MXAN_0615 DNA ligase, ATP-dependent in Myxococcus xanthus [Q1DEP0]

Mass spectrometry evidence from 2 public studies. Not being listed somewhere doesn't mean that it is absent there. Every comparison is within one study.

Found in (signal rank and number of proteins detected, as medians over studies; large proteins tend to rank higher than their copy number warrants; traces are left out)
• cultured cells  no. 2600 of 4500 (2 studies)

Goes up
• exponentially growing suspension cultures of Myxococcus xanthus DK1622 in CTT medium; mitomycin C (5 h) vs untreated: 1.5x (n=4)
• exponentially growing suspension cultures of Myxococcus xanthus DK1622 in CTT medium; ddiA deletion vs wild type, both treated with mitomycin C for 5 h: 1.9x (n=4)